## Ccn5, CCN family member 5, Mus musculus

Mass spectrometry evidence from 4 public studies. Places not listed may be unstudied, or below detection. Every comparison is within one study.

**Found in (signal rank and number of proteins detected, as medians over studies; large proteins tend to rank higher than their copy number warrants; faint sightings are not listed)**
- thoracic aorta — #1600 of 7900 (1 study)
- reprogrammed hepatocytes — #2400 of 3800 (1 study)

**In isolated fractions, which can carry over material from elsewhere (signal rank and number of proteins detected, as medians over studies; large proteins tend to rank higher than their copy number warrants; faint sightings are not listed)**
- reprogrammed hepatocytes, culture medium — #160 of 1700 (1 study)

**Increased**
- secreted proteins in concentrated culture supernatant of mouse 9091 pancreatic cancer cells; trametinib plus nintedanib (3 days) vs untreated: 1.7× (n=3)
- matrix vesicles isolated from extracellular matrix of MC3T3-E1 mouse osteoblast cultures; day 21 vs day 7 of osteogenic differentiation: 1.4× (n=3)